== Danio rerio itgb1b.2 Integrin beta [Q19U09] ==

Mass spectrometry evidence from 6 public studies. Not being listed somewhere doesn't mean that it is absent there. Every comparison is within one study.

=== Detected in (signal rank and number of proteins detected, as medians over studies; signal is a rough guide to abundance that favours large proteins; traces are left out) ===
sperm | #1300 of 4700 (1 study)
embryo | #1600 of 3800 (1 study)
larval trunk | #3000 of 6800 (1 study)
eye | #1900 of 2700 (1 study)
liver | #2900 of 5200 (1 study)
atrium | #3200 of 5300 (1 study)